Title: cct5 (T-complex protein 1 subunit epsilon), Danio rerio

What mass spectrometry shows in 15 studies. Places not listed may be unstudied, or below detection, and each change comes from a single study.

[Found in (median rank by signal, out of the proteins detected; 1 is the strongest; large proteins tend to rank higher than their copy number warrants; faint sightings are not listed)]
* larva; no. 68 of 1300 (1 study)
* sperm; no. 210 of 4700 (1 study)
* embryo; no. 200 of 2700 (4 studies, 18 to 420)
* larval trunk; no. 320 of 5700 (1 study)
* testis; no. 140 of 1100 (1 study)
* gastrointestinal tract; no. 250 of 1700 (1 study)
* PAC2 cells; no. 500 of 6400 (1 study)
* atrium; no. 490 of 5300 (1 study)
* ventricle; no. 540 of 5000 (1 study)
* liver; no. 600 of 5200 (1 study)
* endothelial cells; no. 420 of 2000 (1 study)
* eye; no. 600 of 2700 (1 study)
* heart atrium; no. 430 of 830 (1 study)